**Macaca mulatta CNDP1 – Cytosolic non-specific dipeptidase [F7EW08]**

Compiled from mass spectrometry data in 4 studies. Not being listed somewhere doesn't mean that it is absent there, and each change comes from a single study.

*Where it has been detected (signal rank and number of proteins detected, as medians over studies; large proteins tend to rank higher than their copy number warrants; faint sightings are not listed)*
• cerebrospinal fluid: no. 49 of 750 (1 study)
• duodenum: no. 160 of 5900 (1 study)
• kidney: no. 240 of 5900 (1 study)
• thyroid gland: no. 240 of 5000 (1 study)
• spleen: no. 330 of 6400 (1 study)
• hypothalamus: no. 330 of 6100 (1 study)
• stomach: no. 370 of 6600 (1 study)
• seminal plasma: no. 240 of 1600 (1 study)
• hippocampus: no. 490 of 5800 (1 study)
• liver: no. 470 of 4900 (1 study)
• thymus: no. 620 of 6800 (1 study)
• superior temporal gyrus: no. 600 of 6000 (1 study)
• pituitary gland: no. 670 of 7200 (1 study)
• fallopian tube: no. 640 of 6400 (1 study)
• frontal pole: no. 620 of 6000 (1 study)
• supramarginal gyrus: no. 640 of 6200 (1 study)
• skin of back: no. 620 of 5300 (1 study)
• facial skin: no. 500 of 3400 (1 study)
• uterus: no. 600 of 4800 (1 study)
• cecum: no. 760 of 6500 (1 study)
• lung: no. 750 of 6200 (1 study)
• heart: no. 590 of 3300 (1 study)
• adrenal gland: no. 950 of 7100 (1 study)
• ileocecum: no. 880 of 5300 (1 study)
• skeletal muscle: no. 570 of 2000 (1 study)
• ovary: no. 950 of 4400 (1 study)
• carotid artery: no. 1000 of 4500 (1 study)
• aortic arch: no. 1200 of 4800 (1 study)
• pancreas: no. 1400 of 5300 (1 study)
• femoral artery: no. 1200 of 3500 (1 study)
• femoral vein: no. 1300 of 3300 (1 study)

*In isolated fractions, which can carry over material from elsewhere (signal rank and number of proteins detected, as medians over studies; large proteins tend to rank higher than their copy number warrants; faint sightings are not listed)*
• amniotic fluid, depleted of abundant proteins: no. 260 of 1300 (1 study)